60S ribosomal export protein NMD3 (Nmd3) in Rattus norvegicus

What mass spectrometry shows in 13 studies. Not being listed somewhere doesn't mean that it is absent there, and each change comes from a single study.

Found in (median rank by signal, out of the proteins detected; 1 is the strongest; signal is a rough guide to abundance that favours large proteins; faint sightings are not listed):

• plantaris muscle	#170 of 1100 (1 study)
• submandibular gland	#1600 of 4700 (1 study)
• heart primordium	#2400 of 7200 (1 study)
• primitive heart tube	#2900 of 7100 (1 study)
• astrocytes	#2200 of 3700 (1 study)
• heart	#3200 of 6500 (2 studies, 2600 to 3800)
• INS-1E cells	#4700 of 10000 (1 study)
• neurointermediate lobe of pituitary	#4100 of 7300 (2 studies, 3800 to 4500)
• INS-1 cells	#3500 of 5000 (1 study)
• right ventricle	#3600 of 5300 (1 study)
• right atrium	#3900 of 5700 (1 study)

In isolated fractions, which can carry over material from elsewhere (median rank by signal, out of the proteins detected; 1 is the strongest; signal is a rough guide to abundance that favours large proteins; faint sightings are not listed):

• INS-1E cells, nucleus	#2600 of 9300 (1 study)

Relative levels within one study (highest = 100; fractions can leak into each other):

• fractions of INS-1E cells: nucleus 100, cytoplasm 55, whole 37, membranes 35

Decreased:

• angiotumoroid (tumor cells plus microvascular fragments) vs tumor cell spheroid [angiotumoroids of primary rat breast tumor cells co-cultured with adipose-derived microvascular fragments in low-attachment culture vs spheroids of primary rat breast tumor cells grown in low-attachment culture]: 2.6x (n=4)

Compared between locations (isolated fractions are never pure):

• nucleus vs total lysate [Rattus norvegicus INS-1E cells]: 2.6x higher (n=3)

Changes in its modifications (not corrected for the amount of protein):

• S468 phosphorylation (F7ERL4): hyperosmotic stress vs untreated [differentiated rat L6 myotubes]: 1.9x lower (n=3)
• T470 phosphorylation (F7ERL4): hyperosmotic stress vs untreated [differentiated rat L6 myotubes]: 1.7x lower (n=3)